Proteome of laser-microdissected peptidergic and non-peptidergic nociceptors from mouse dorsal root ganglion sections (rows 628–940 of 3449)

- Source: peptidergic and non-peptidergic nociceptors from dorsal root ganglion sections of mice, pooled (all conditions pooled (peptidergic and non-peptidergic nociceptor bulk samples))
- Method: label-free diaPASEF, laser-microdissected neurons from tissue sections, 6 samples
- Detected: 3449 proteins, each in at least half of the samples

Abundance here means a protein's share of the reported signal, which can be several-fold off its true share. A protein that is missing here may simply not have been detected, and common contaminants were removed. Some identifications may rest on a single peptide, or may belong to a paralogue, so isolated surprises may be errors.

628. Tyrosine--tRNA ligase, cytoplasmic (Yars1)	300 ppm
629. Endoplasmic reticulum junction formation protein lunapark (Lnpk)	300 ppm
630. High mobility group protein B1 (Hmgb1)	300 ppm
631. Protein FAM136A (Fam136a)	300 ppm
632. Coactosin-like protein (Cotl1)	300 ppm
633. Eukaryotic initiation factor 4A-I (Eif4a1)	300 ppm
634. Farnesyl pyrophosphate synthase (Fdps)	290 ppm
635. ADP-ribosylation factor 4 (Arf4)	290 ppm
636. ADP-ribosylation factor 3 (Arf3/Arf1)	290 ppm
637. RNA-splicing ligase RtcB homolog (Rtcb)	290 ppm
638. 7-dehydrocholesterol reductase (Dhcr7)	290 ppm
639. Spermidine synthase (Srm)	290 ppm
640. Calcineurin subunit B type 1 (Ppp3r1)	290 ppm
641. Heat shock protein 105 kDa (Hsph1)	290 ppm
642. Growth factor receptor-bound protein 2 (Grb2)	290 ppm
643. Eukaryotic translation initiation factor 3 subunit G (Eif3g)	290 ppm
644. Proliferation-associated protein 2G4 (Pa2g4)	290 ppm
645. Protein S100-A13 (S100a13)	290 ppm
646. Atlastin-1 (Atl1)	290 ppm
647. Large ribosomal subunit protein uL13 (Rpl13a)	290 ppm
648. 26S proteasome regulatory subunit 6A (Psmc3)	290 ppm
649. Protein BRICK1 (Brk1)	290 ppm
650. Large ribosomal subunit protein eL42 (Rpl36a)	290 ppm
651. Neuroplastin (Nptn)	290 ppm
652. Protein kinase C alpha type (Prkca)	280 ppm
653. Dihydropyrimidinase-related protein 1 (Crmp1)	280 ppm
654. Sequestosome-1 (Sqstm1)	280 ppm
655. Mitochondrial import receptor subunit TOM70 (Tomm70)	280 ppm
656. Cytochrome b-c1 complex subunit 6, mitochondrial (Uqcrh)	280 ppm
657. Electrogenic sodium bicarbonate cotransporter 1 (Slc4a4)	280 ppm
658. Endoplasmic reticulum resident protein 44 (Erp44)	280 ppm
659. Voltage-gated monoatomic cation channel TMEM109 (Tmem109)	280 ppm
660. Peptidyl-prolyl cis-trans isomerase FKBP8 (Fkbp8)	280 ppm
661. Copine-3 (Cpne3)	280 ppm
662. Proteasome subunit beta type-2 (Psmb2)	280 ppm
663. Regulator of G-protein signaling 10 (Rgs10)	280 ppm
664. Large ribosomal subunit protein uL22 (Rpl17)	280 ppm
665. Laminin subunit beta-1 (Lamb1)	280 ppm
666. Enhancer of rudimentary homolog (Erh)	280 ppm
667. Acyl-coenzyme A thioesterase 9, mitochondrial (Acot9)	280 ppm
668. Myotubularin-related protein 9 (Mtmr9)	280 ppm
669. Ubiquitin-conjugating enzyme E2 variant 1 (Ube2v1)	280 ppm
670. Golgi apparatus protein 1 (Glg1)	280 ppm
671. Glycerol-3-phosphate dehydrogenase [NAD(+)], cytoplasmic (Gpd1)	280 ppm
672. Collagen alpha-1(XV) chain (Col15a1)	270 ppm
673. Endoplasmic reticulum resident protein 29 (Erp29)	270 ppm
674. DDRGK domain-containing protein 1 (Ddrgk1)	270 ppm
675. Lysophosphatidylserine lipase ABHD12 (Abhd12)	270 ppm
676. Microtubule-associated protein 1A (Map1a)	270 ppm
677. Calcium/calmodulin-dependent protein kinase type II subunit delta (Camk2d)	270 ppm
678. Pyruvate dehydrogenase protein X component, mitochondrial (Pdhx)	270 ppm
679. Lamin-B2 (Lmnb2)	270 ppm
680. Nucleolar protein 3 (Nol3)	270 ppm
681. Fragile X messenger ribonucleoprotein 1 (Fmr1)	270 ppm
682. Transcription elongation factor A protein-like 5 (Tceal5)	270 ppm
683. Vacuolar protein sorting-associated protein 35 (Vps35)	270 ppm
684. Vesicle-associated membrane protein-associated protein A (Vapa)	270 ppm
685. Oxysterol-binding protein-related protein 3 (Osbpl3)	270 ppm
686. Thimet oligopeptidase (Thop1)	270 ppm
687. Mitogen-activated protein kinase 15 (Mapk15)	270 ppm, seen in 5 of 6
688. Acyl-coenzyme A thioesterase 13 (Acot13)	270 ppm
689. Glutamine synthetase (Glul)	270 ppm
690. Ubiquitin-like FUBI-ribosomal protein eS30 fusion protein (Fau)	270 ppm
691. Calumenin (Calu)	270 ppm
692. Plastin-3 (Pls3)	270 ppm
693. Dynactin subunit 2 (Dctn2)	270 ppm
694. Heterogeneous nuclear ribonucleoprotein U-like protein 2 (Hnrnpul2)	270 ppm
695. Tubulin-specific chaperone A (Tbca)	270 ppm
696. SERPINE1 mRNA-binding protein 1 (Serbp1)	270 ppm
697. 3-hydroxyacyl-CoA dehydrogenase type-2 (Hsd17b10)	270 ppm
698. Mitochondrial import inner membrane translocase subunit Tim13 (Timm13)	260 ppm
699. Eukaryotic translation initiation factor 3 subunit B (Eif3b)	260 ppm
700. Pyrroline-5-carboxylate reductase 3 (Pycr3)	260 ppm
701. Trafficking protein particle complex 8 (Trappc8)	260 ppm
702. Heterogeneous nuclear ribonucleoprotein F (Hnrnpf)	260 ppm
703. Eukaryotic translation initiation factor 2 subunit 2 (Eif2s2)	260 ppm
704. Pyruvate carboxylase, mitochondrial (Pc)	260 ppm
705. Gamma-enolase (Eno2)	260 ppm
706. LIM and SH3 domain protein 1 (Lasp1)	260 ppm
707. Coronin-1A (Coro1a)	260 ppm
708. Importin subunit beta-1 (Kpnb1)	260 ppm
709. Dihydropyrimidinase-related protein 5 (Dpysl5)	260 ppm
710. Carbonyl reductase [NADPH] 1 (Cbr1)	260 ppm
711. Heat shock protein beta-8 (Hspb8)	260 ppm
712. Mitochondrial carrier homolog 2 (Mtch2)	260 ppm
713. Collagen alpha-1(II) chain (Col2a1)	260 ppm
714. Kinesin-like protein KIF1A (Kif1a)	260 ppm
715. Alpha-actinin-4 (Actn4)	260 ppm
716. Thioredoxin-like protein 1 (Txnl1)	260 ppm
717. Regulator of G-protein signaling 3 (Rgs3)	260 ppm
718. Guanine nucleotide-binding protein G(I)/G(S)/G(O) subunit gamma-2 (Gng2)	260 ppm
719. Methylglutaconyl-CoA hydratase, mitochondrial (Auh)	260 ppm
720. Tripartite motif-containing protein 2 (Trim2)	260 ppm
721. F-actin-capping protein subunit beta (Capzb)	260 ppm
722. Acetyl-CoA acetyltransferase, mitochondrial (Acat1)	260 ppm
723. Actin-related protein 2/3 complex subunit 5 (Arpc5)	260 ppm
724. SUMO-activating enzyme subunit 2 (Uba2)	260 ppm
725. STE20/SPS1-related proline-alanine-rich protein kinase (Stk39)	260 ppm
726. NADH dehydrogenase [ubiquinone] flavoprotein 1, mitochondrial (Ndufv1)	260 ppm
727. U1 small nuclear ribonucleoprotein 70 kDa (Snrnp70)	260 ppm
728. rRNA 2'-O-methyltransferase fibrillarin (Fbl)	260 ppm
729. Cleavage and polyadenylation specificity factor subunit 6 (Cpsf6)	250 ppm
730. Protein IMPACT (Impact)	250 ppm
731. S-adenosylmethionine synthase isoform type-2 (Mat2a)	250 ppm
732. Ataxin-2-like protein (Atxn2l)	250 ppm
733. Polyadenylate-binding protein 2 (Pabpn1)	250 ppm
734. Galectin-1 (Lgals1)	250 ppm
735. Protein NDRG1 (Ndrg1)	250 ppm
736. Neural cell adhesion molecule 1 (Ncam1)	250 ppm
737. Na(+)/H(+) exchange regulatory cofactor NHE-RF1 (Nherf1)	250 ppm
738. Large ribosomal subunit protein eL34 (Rpl34)	250 ppm
739. Coatomer subunit delta (Arcn1)	250 ppm
740. Mitochondrial import receptor subunit TOM20 homolog (Tomm20)	250 ppm
741. AP-2 complex subunit beta (Ap2b1)	250 ppm
742. Tropomyosin beta chain (Tpm2)	250 ppm
743. Asparagine--tRNA ligase, cytoplasmic (Nars1)	250 ppm
744. ATPase GET3 (Get3)	250 ppm
745. Band 4.1-like protein 3 (Epb41l3)	250 ppm
746. Lysine--tRNA ligase (Kars1)	250 ppm
747. ATP-dependent RNA helicase DDX1 (Ddx1)	250 ppm
748. Nidogen-2 (Nid2)	250 ppm
749. Sodium/potassium-transporting ATPase subunit alpha-3 (Atp1a3)	250 ppm
750. ER membrane protein complex subunit 8 (Emc8)	250 ppm
751. Guanine nucleotide-binding protein G(q) subunit alpha (Gnaq)	250 ppm
752. Kinesin light chain 1 (Klc1)	250 ppm
753. Collagen alpha-1(IV) chain (Col4a1)	250 ppm
754. Protein O-glucosyltransferase 1 (Poglut1)	250 ppm
755. Heterogeneous nuclear ribonucleoprotein A0 (Hnrnpa0)	250 ppm
756. Myosin regulatory light chain 12B (Myl12b)	250 ppm
757. Voltage-gated potassium channel subunit beta-2 (Kcnab2)	250 ppm
758. Prohibitin-2 (Phb2)	240 ppm
759. Succinyl-CoA:3-ketoacid coenzyme A transferase 1, mitochondrial (Oxct1)	240 ppm
760. ELAV-like protein 3 (Elavl3)	240 ppm
761. ADP-ribosylation factor-like protein 8B (Arl8b)	240 ppm
762. Kinesin-1 heavy chain (Kif5b)	240 ppm
763. Transmembrane 9 superfamily member 2 (Tm9sf2)	240 ppm
764. Hepatocyte growth factor-regulated tyrosine kinase substrate (Hgs)	240 ppm
765. RNA-binding protein EWS (Ewsr1)	240 ppm
766. Clathrin light chain B (Cltb)	240 ppm
767. Ras-related protein Rab-6B (Rab6b)	240 ppm
768. 26S proteasome regulatory subunit 4 (Psmc1)	240 ppm
769. Ras-related protein Rab-5C (Rab5c)	240 ppm
770. Dolichyl-diphosphooligosaccharide--protein glycosyltransferase subunit MAGT1 (Magt1)	240 ppm
771. Sortilin-related receptor (Sorl1)	240 ppm
772. Endonuclease domain-containing 1 protein (Endod1)	240 ppm
773. [F-actin]-monooxygenase MICAL1 (Mical1)	240 ppm
774. Heterogeneous nuclear ribonucleoprotein R (Hnrnpr)	240 ppm
775. Protein transport protein Sec31A (Sec31a)	240 ppm
776. Aminoacyl tRNA synthase complex-interacting multifunctional protein 1 (Aimp1)	240 ppm
777. Protein O-linked-mannose beta-1,4-N-acetylglucosaminyltransferase 2 (Pomgnt2)	240 ppm
778. Inosine-5'-monophosphate dehydrogenase 1 (Impdh1)	240 ppm
779. Ras-related protein Rab-14 (Rab14)	240 ppm
780. Large proline-rich protein BAG6 (Bag6)	240 ppm
781. Synaptic vesicle membrane protein VAT-1 homolog (Vat1)	240 ppm
782. 26S proteasome non-ATPase regulatory subunit 6 (Psmd6)	240 ppm
783. Argininosuccinate synthase (Ass1)	240 ppm
784. Glycerol-3-phosphate phosphatase (Pgp)	240 ppm
785. AP-3 complex subunit beta-2 (Ap3b2)	240 ppm
786. SAP domain-containing ribonucleoprotein (Sarnp)	240 ppm
787. RIKEN cDNA 9930021J03 gene (9930021J03Rik)	240 ppm
788. MICOS complex subunit Mic25 (Chchd6)	240 ppm
789. Peptidyl-prolyl cis-trans isomerase D (Ppid)	240 ppm
790. Nucleolysin TIAR (Tial1)	240 ppm
791. Proteasome activator complex subunit 1 (Psme1)	240 ppm
792. Cytosol aminopeptidase (Lap3)	230 ppm
793. Transformer-2 protein homolog beta (Tra2b)	230 ppm
794. Ferritin light chain 1 (Ftl1)	230 ppm
795. Cullin-2 (Cul2)	230 ppm
796. Protein prune homolog 2 (Prune2)	230 ppm
797. Non-selective voltage-gated ion channel VDAC3 (Vdac3)	230 ppm
798. NADH dehydrogenase [ubiquinone] 1 beta subcomplex subunit 8, mitochondrial (Ndufb8)	230 ppm
799. RNA-binding protein 14 (Rbm14)	230 ppm
800. Protein NDRG4 (Ndrg4)	230 ppm
801. Protein phosphatase 1 regulatory subunit 21 (Ppp1r21)	230 ppm
802. Cytoplasmic dynein 1 light intermediate chain 1 (Dync1li1)	230 ppm
803. Eukaryotic translation initiation factor 2 subunit 1 (Eif2s1)	230 ppm
804. AP-1 complex subunit mu-1 (Ap1m1)	230 ppm
805. Regulator of nonsense transcripts 1 (Upf1)	230 ppm
806. DAZ-associated protein 1 (Dazap1)	230 ppm
807. COP9 signalosome complex subunit 5 (Cops5)	230 ppm
808. Cytochrome c oxidase subunit 6B1 (Cox6b1)	230 ppm
809. Sterol carrier protein 2 (Scp2)	230 ppm
810. Protein disulfide-isomerase (P4hb)	230 ppm
811. Beta-adrenergic receptor kinase 1 (Grk2)	230 ppm
812. Cystatin-C (Cst3)	230 ppm
813. Beta-adducin (Add2)	230 ppm
814. Superoxide dismutase [Mn], mitochondrial (Sod2)	230 ppm
815. Serine/threonine-protein phosphatase PP1-gamma catalytic subunit (Ppp1cc)	230 ppm
816. NADPH--cytochrome P450 reductase (Por)	230 ppm
817. RAB7A-interacting MON1-CCZ1 complex subunit 1 (Rimoc1)	230 ppm
818. Protein dpy-30 homolog (Dpy30)	230 ppm
819. Latexin (Lxn)	230 ppm
820. Acyl-coenzyme A thioesterase 2, mitochondrial (Acot2)	230 ppm
821. Thioredoxin reductase 1, cytoplasmic (Txnrd1)	230 ppm
822. ATP-dependent RNA helicase DHX15 (Dhx15)	230 ppm
823. Cytoskeleton-associated protein 4 (Ckap4)	230 ppm
824. Programmed cell death protein 5 (Pdcd5)	230 ppm
825. Lumican (Lum)	230 ppm
826. CDP-diacylglycerol--inositol 3-phosphatidyltransferase (Cdipt)	230 ppm
827. Cytoplasmic dynein 1 intermediate chain 2 (Dync1i2)	230 ppm
828. AP-1 complex subunit beta-1 (Ap1b1)	230 ppm
829. Spectrin beta chain (Sptbn2)	230 ppm
830. Endophilin-B2 (Sh3glb2)	230 ppm
831. Mimecan (Ogn)	230 ppm
832. Dystonin (Dst)	230 ppm
833. Eukaryotic translation initiation factor 4 gamma 3 (Eif4g3)	230 ppm
834. NADH dehydrogenase [ubiquinone] 1 alpha subcomplex subunit 2 (Ndufa2)	230 ppm
835. Glucose 1,6-bisphosphate synthase (Pgm2l1)	230 ppm
836. Signal transducer and activator of transcription 3 (Stat3)	230 ppm
837. Far upstream element (FUSE) binding protein 3 (Fubp3)	230 ppm
838. Talin-1 (Tln1)	230 ppm
839. Plasma membrane calcium-transporting ATPase 1 (Atp2b1)	230 ppm
840. Methionine adenosyltransferase 2 subunit beta (Mat2b)	220 ppm
841. Cytochrome c oxidase assembly factor 3 homolog, mitochondrial (Coa3)	220 ppm
842. Threonine--tRNA ligase 2, cytoplasmic (Tars3)	220 ppm
843. Guanine nucleotide-binding protein G(o) subunit alpha (Gnao1)	220 ppm
844. Protein disulfide-isomerase A4 (Pdia4)	220 ppm
845. NADH dehydrogenase [ubiquinone] iron-sulfur protein 7, mitochondrial (Ndufs7)	220 ppm
846. Guanine nucleotide-exchange factor SEC12 (Preb)	220 ppm
847. Hydroxysteroid dehydrogenase-like protein 2 (Hsdl2)	220 ppm
848. Cysteine-rich protein 1 (Crip1)	220 ppm
849. Diacylglycerol kinase zeta (Dgkz)	220 ppm
850. Receptor expression-enhancing protein 2 (Reep2)	220 ppm
851. Signal recognition particle subunit SRP68 (Srp68)	220 ppm
852. Protein phosphatase methylesterase 1 (Ppme1)	220 ppm
853. U6 snRNA-associated Sm-like protein LSm8 (Lsm8)	220 ppm
854. Tropomyosin alpha-4 chain (Tpm4)	220 ppm
855. 26S proteasome regulatory subunit 7 (Psmc2)	220 ppm
856. IgE-binding protein (Iap)	220 ppm
857. Calcitonin (Calca)	220 ppm
858. Cyclin-dependent kinase 17 (Cdk17)	220 ppm
859. RNA-binding protein 39 (Rbm39)	220 ppm
860. Cysteine-rich protein 2 (Crip2)	220 ppm
861. Pre-mRNA-processing factor 19 (Prpf19)	220 ppm
862. Integrin alpha-7 (Itga7)	220 ppm
863. Protein LSM12 (Lsm12)	220 ppm
864. NADH dehydrogenase [ubiquinone] 1 beta subcomplex subunit 10 (Ndufb10)	220 ppm
865. Heterogeneous nuclear ribonucleoprotein A/B (Hnrnpab)	220 ppm
866. Single-stranded DNA-binding protein, mitochondrial (Ssbp1)	220 ppm
867. Transgelin-3 (Tagln3)	220 ppm
868. E3 ubiquitin-protein ligase RBX1 (Rbx1)	220 ppm
869. Serine/arginine repetitive matrix protein 2 (Srrm2)	220 ppm
870. Succinate--CoA ligase [ADP/GDP-forming] subunit alpha, mitochondrial (Suclg1)	220 ppm
871. Very-long-chain enoyl-CoA reductase (Tecr)	220 ppm
872. Eukaryotic translation elongation factor 1 epsilon-1 (Eef1e1)	220 ppm
873. Ubiquitin carboxyl-terminal hydrolase 7 (Usp7)	220 ppm
874. Probable ATP-dependent RNA helicase DDX17 (Ddx17)	220 ppm
875. Polypeptide N-acetylgalactosaminyltransferase 17 (Galnt17)	210 ppm
876. Histone H2B type 3-B (H2bc26/H2bu2)	210 ppm
877. DNA damage-binding protein 1 (Ddb1)	210 ppm
878. Ras-related protein Rap-1b (Rap1b)	210 ppm
879. Tumor susceptibility gene 101 protein (Tsg101)	210 ppm
880. Septin-7 (Septin7)	210 ppm
881. Ribonuclease inhibitor (Rnh1)	210 ppm
882. Glycerol-3-phosphate dehydrogenase 1-like protein (Gpd1l)	210 ppm
883. Eukaryotic translation initiation factor 1A (Eif1a/Eif1ax)	210 ppm
884. Mitogen-activated protein kinase 9 (Mapk9)	210 ppm
885. 4-trimethylaminobutyraldehyde dehydrogenase (Aldh9a1)	210 ppm
886. Mitochondrial import receptor subunit TOM34 (Tomm34)	210 ppm
887. Charged multivesicular body protein 4b (Chmp4b)	210 ppm
888. NADH dehydrogenase [ubiquinone] 1 beta subcomplex subunit 3 (Ndufb3)	210 ppm
889. Glutathione S-transferase A4 (Gsta4)	210 ppm
890. Alpha-crystallin B chain (Cryab)	210 ppm
891. Ubiquitin recognition factor in ER-associated degradation protein 1 (Ufd1)	210 ppm
892. Chloride intracellular channel protein 1 (Clic1)	210 ppm
893. Aldo-keto reductase family 1 member B1 (Akr1b1)	210 ppm
894. U2 small nuclear ribonucleoprotein A' (Snrpa1)	210 ppm
895. Structural maintenance of chromosomes flexible hinge domain-containing protein 1 (Smchd1)	210 ppm, seen in 5 of 6
896. Glycerol-3-phosphate dehydrogenase, mitochondrial (Gpd2)	210 ppm
897. Serine--tRNA ligase, cytoplasmic (Sars1)	210 ppm
898. Dynamin-like GTPase OPA1, mitochondrial (Opa1)	210 ppm
899. Proteasome subunit beta type-8 (Psmb8)	210 ppm
900. Wolframin (Wfs1)	210 ppm
901. Heterogeneous nuclear ribonucleoprotein D0 (Hnrnpd)	210 ppm
902. Cytochrome c, somatic (Cycs)	210 ppm
903. Protein CDV3 (Cdv3)	210 ppm
904. Cofilin-2 (Cfl2)	210 ppm
905. Gamma-aminobutyric acid receptor-associated protein-like 1 (Gabarapl1)	210 ppm
906. NADH dehydrogenase [ubiquinone] 1 alpha subcomplex subunit 10, mitochondrial (Ndufa10)	210 ppm
907. Serrate RNA effector molecule homolog (Srrt)	210 ppm
908. Eukaryotic translation initiation factor 3 subunit D (Eif3d)	210 ppm
909. Proteasomal ubiquitin receptor ADRM1 (Adrm1)	210 ppm
910. Mannosyl-oligosaccharide glucosidase (Mogs)	210 ppm
911. Probable phospholipid-transporting ATPase IIA (Atp9a)	210 ppm
912. ProSAAS (Pcsk1n)	210 ppm
913. Transmembrane p24 trafficking protein 7 (Tmed7)	210 ppm
914. Thioredoxin-related transmembrane protein 1 (Tmx1)	210 ppm
915. Receptor expression-enhancing protein 5 (Reep5)	210 ppm
916. ADP-ribosylation factor-like protein 8A (Arl8a)	210 ppm
917. Calcium load-activated calcium channel (Tmco1)	210 ppm
918. Tubulin--tyrosine ligase (Ttl)	210 ppm
919. Neural cell adhesion molecule L1 (L1cam)	210 ppm
920. Dolichyl-diphosphooligosaccharide--protein glycosyltransferase subunit STT3A (Stt3a)	200 ppm
921. E3 ubiquitin-protein ligase SMURF1 (Smurf1)	200 ppm
922. Protein Hook homolog 3 (Hook3)	200 ppm
923. Collagen alpha-1(XI) chain (Col11a1)	200 ppm
924. Microtubule cross-linking factor 3 (Mtcl3)	200 ppm
925. Inorganic pyrophosphatase (Ppa1)	200 ppm
926. AP-3 complex subunit delta-1 (Ap3d1)	200 ppm
927. Glyceraldehyde-3-phosphate dehydrogenase (Gm3839)	200 ppm
928. Coronin-7 (Coro7)	200 ppm
929. Arf-GAP domain and FG repeat-containing protein 1 (Agfg1)	200 ppm
930. 26S proteasome non-ATPase regulatory subunit 14 (Psmd14)	200 ppm
931. NADH-cytochrome b5 reductase 1 (Cyb5r1)	200 ppm
932. Prenylcysteine oxidase 1 (Pcyox1)	200 ppm
933. Heat shock 70 kDa protein 4L (Hspa4l)	200 ppm
934. Prolargin (Prelp)	200 ppm
935. Polyadenylate-binding protein (Pabpc6)	200 ppm
936. CD44 antigen (Cd44)	200 ppm
937. Kinesin-like protein KIFC1 (Kifc1)	200 ppm
938. Prefoldin subunit 2 (Pfdn2)	200 ppm
939. Growth hormone-inducible transmembrane protein (Ghitm)	200 ppm
940. Sec1 family domain-containing protein 1 (Scfd1)	200 ppm